== NPM1 Nucleophosmin in Gallus gallus [P16039] ==

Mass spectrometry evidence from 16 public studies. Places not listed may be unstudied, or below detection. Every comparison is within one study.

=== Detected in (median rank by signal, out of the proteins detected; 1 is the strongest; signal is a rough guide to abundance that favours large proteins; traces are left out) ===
- midbrain: #5 of 5800 (1 study)
- chondrogenic micromass culture: #14 of 5900 (1 study)
- DT40 cells: #32 of 5100 (2 studies, 30 to 34)
- brain: #88 of 6300 (1 study)
- embryonic fibroblasts: #78 of 2300 (1 study)
- skeletal muscle: #60 of 1000 (1 study)
- DF-1 cells (Gallus gallus with Infectious bursal disease virus): #120 of 2900 (1 study)
- DF-1 cells: #120 of 2800 (1 study)
- liver: #220 of 3300 (2 studies, 52 to 400)
- bursa of Fabricius (Gallus gallus with Reticuloendotheliosis virus): #350 of 5600 (1 study)
- upper beak epithelium: #220 of 1500 (1 study)
- egg tooth: #270 of 1400 (1 study)
- breast muscle: #650 of 1300 (1 study)

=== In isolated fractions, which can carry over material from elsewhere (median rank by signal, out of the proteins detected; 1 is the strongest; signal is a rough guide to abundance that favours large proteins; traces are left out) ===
- DT40 cells, chromatin: #14 of 4200 (1 study)
- cultured cells, chromosome scaffold: #6 of 200 (2 studies, 1 to 10)

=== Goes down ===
- chondrogenic micromass cultures from chicken embryonic limb bud chondroprogenitor cells | day 6 vs day 1 of chondrogenic culture | 1.7× (n=3)

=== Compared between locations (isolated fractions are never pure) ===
- Gallus gallus embryo cells | migrasomes (collagen) vs cell body | 2.9× lower (n=3)
- Gallus gallus embryo cells | migrasomes (trypsin) vs cell body | 2.6× lower (n=2)

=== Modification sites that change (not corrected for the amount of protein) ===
- S127 phosphorylation (P16039): chicken embryos (blastoderm) | 4 h incubation at 37.8 °C vs diapause | 1.5× higher (n=3)